## TBC1D23 – TBC1 domain family member 23, Drosophila melanogaster

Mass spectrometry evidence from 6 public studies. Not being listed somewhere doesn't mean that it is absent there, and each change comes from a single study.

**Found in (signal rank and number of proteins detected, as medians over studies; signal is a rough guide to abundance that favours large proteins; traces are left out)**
  midgut — rank 1500 of 2400 (1 study)
  testis — rank 2300 of 5700 (1 study)
  S2R+ cells — rank 2300 of 4200 (1 study)
  prepupa — rank 3700 of 6900 (1 study)
  head — rank 4000 of 5800 (2 studies, 3600 to 4400)